PGLYRP1 (Peptidoglycan recognition protein 1) in Homo sapiens

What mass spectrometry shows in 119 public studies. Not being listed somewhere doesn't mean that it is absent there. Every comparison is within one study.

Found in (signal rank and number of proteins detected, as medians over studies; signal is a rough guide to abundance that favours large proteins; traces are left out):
- vertebra bone marrow — #95 of 5400 (1 study)
- blood neutrophils — #110 of 3500 (10 studies, middle half 81 to 140)
- dental calculus (microbial community with Homo sapiens) — #19 of 93 (5 studies, 12 to 32)
- dental calculus — #15 of 40 (3 studies, 15 to 22)
- white blood cells — #110 of 2100 (2 studies, 92 to 130)
- urine — #70 of 810 (14 studies, middle half 51 to 120)
- pelvis bone marrow — #180 of 5500 (1 study)
- pelvis — #190 of 5400 (1 study)
- dental plaque (microbial community with Homo sapiens) — #160 of 2500 (1 study)
- leukocytes — #100 of 880 (1 study)
- skull bone marrow — #250 of 4300 (1 study)
- neutrophils — #220 of 2900 (5 studies, 150 to 960)
- gingival crevicular fluid — #130 of 880 (1 study)
- drain fluid — #180 of 1500 (1 study)
- vertebra — #360 of 5700 (1 study)
- low-density neutrophils — #330 of 3200 (1 study)
- sputum — #280 of 1400 (4 studies, 160 to 1200)
- saliva — #230 of 780 (10 studies, middle half 190 to 300)
- surgical drain fluid — #360 of 1700 (1 study)
- skull — #610 of 4200 (2 studies, 420 to 810)
- wound fluid — #260 of 750 (1 study)
- intervertebral disc (Homo sapiens with Mycobacterium tuberculosis) — #360 of 1400 (1 study)
- kidney stone — #200 of 400 (1 study)
- nasal secretions — #400 of 1400 (1 study)
- thrombus — #380 of 1200 (1 study)
- bronchoalveolar lavage fluid — #660 of 3300 (2 studies, 240 to 1100)
- cervix — #250 of 460 (1 study)
- bronchoalveolar lavage fluid (Homo sapiens with Severe acute respiratory syndrome coronavirus 2) — #360 of 720 (1 study)
- sonicate fluid — #460 of 1000 (1 study)
- amniotic fluid — #630 of 1700 (2 studies, 400 to 860)
- uterine fluid — #770 of 2400 (1 study)
- municipal wastewater influent (microbial community with Homo sapiens) — #1500 of 9000 (1 study)
- bone marrow plasma cells — #880 of 2800 (1 study)
- vertebral bone marrow — #460 of 760 (1 study)
- feces (microbial community with Homo sapiens) — #700 of 1600 (1 study)
- saliva (microbial community with Homo sapiens) — #650 of 1100 (1 study)
- intervertebral disc — #800 of 1400 (1 study)
- head and neck squamous cell carcinoma tumor — #2200 of 9200 (1 study)
- ocular surface — #1000 of 1600 (1 study)
- spleen — #1700 of 3200 (1 study)
- urinary bladder — #2200 of 4600 (1 study)
- rectal cancer — #2100 of 4000 (1 study)
- peripheral blood AML blasts — #2500 of 5500 (1 study)
- oral squamous cell carcinoma — #2400 of 4600 (1 study)
- liver metastasis — #3000 of 7000 (1 study)
- melanoma — #2900 of 6100 (2 studies, 2700 to 3200)
- stratum corneum — #2300 of 3500 (1 study)
- liver — #3100 of 5600 (2 studies, 2800 to 3400)
- peripheral blood leukemia cells — #3100 of 5500 (1 study)
- lung — #3600 of 7300 (4 studies, 880 to 4400)
- lung tumor — #3500 of 6800 (2 studies, 3400 to 3600)
- mobilized peripheral blood CD34+ cells — #4600 of 8300 (1 study)
- pancreatic tumor — #4700 of 8200 (2 studies, 4700 to 4800)
- thoracic aorta — #4400 of 6800 (1 study)
- colorectal tumor — #5400 of 10000 (1 study)

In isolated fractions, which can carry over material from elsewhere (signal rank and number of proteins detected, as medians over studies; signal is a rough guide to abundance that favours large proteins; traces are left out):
- neutrophils, neutrophil extracellular traps — #11 of 640 (1 study)
- dental calculus, insoluble fraction (microbial community with Homo sapiens) — #54 of 290 (1 study)
- urine, extracellular vesicles — #130 of 1100 (7 studies, 63 to 160)
- wastewater, soluble fraction (Homo sapiens with Sus scrofa with Gallus gallus with Bos taurus with Rattus norvegicus with Mus musculus) — #150 of 620 (1 study)
- blood plasma, depleted of abundant proteins — #560 of 3000 (3 studies, 460 to 1100)

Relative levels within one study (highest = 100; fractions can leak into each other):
- Kupffer cells 100
- pelvis 100, vertebra 63, skull 24
- stromal vascular fraction 100

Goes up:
- complicated lesion vs healthy artery, in human carotid artery tissue: quantified only in Complicated lesion (n=5)
- complicated lesion vs atheromatous plaque, in human carotid artery tissue: quantified only in Complicated lesion (n=5)
- colorectal cancer vs adenoma, in colorectal carcinoma tissue vs colorectal adenoma tissue: 2× (n=30)
- periodontitis vs periodontally healthy, in whole saliva of adults aged 55-64 years: 1.9× (n=15)
- skin incision vs contralateral non-incised skin, in skin biopsies of human volunteers: 8.9× (n=21)
- 2 days after wounding vs 1 day after wounding, in full-thickness skin biopsies from leg wounds of healthy older adults: 3.7× (n=14)
- 7 days after wounding vs 1 day after wounding, in full-thickness skin biopsies from leg wounds of healthy older adults: 1.6× (n=14)
- periprosthetic joint infection vs non-infectious arthroplasty failure, in sonicate fluid from arthroplasty components removed at revision surgery from people: 8.3× (n=24)
- postoperative leakage vs no leakage, day 3 after surgery, in postoperative abdominal drain fluid from patients after pancreatic surgery: 1.7× (n=14)
- Crohn's disease vs healthy controls, in urine of human adults: 1.8× (n=50)
- recipients 4 weeks after transplantation vs donors before transplantation, in urine of people in living kidney transplantation: 1.6× (n=23)
- recipients 1 year after transplantation vs donors before transplantation, in urine of people in living kidney transplantation: 3.2× (n=4)

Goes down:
- PAR2 agonist AC 264613 (100 µM, 3 h) vs untreated, in neutrophil extracellular traps released by human blood neutrophils: 2.9× (n=3)
- CKD stage 5 vs healthy controls, in urine of adult people: 2.3× (n=6)
- CKD stage 5 vs CKD stage 1, in urine of adult people: 2.4× (n=9)

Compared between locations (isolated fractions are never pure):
- low-density vs normal-density neutrophils, both from G-CSF-treated donors, in Homo sapiens: 2.8× lower (n=6)
- skull vs pelvis, in Homo sapiens: 4.2× lower (n=15)
- skull vs vertebra, in Homo sapiens: 2.4× lower (n=15)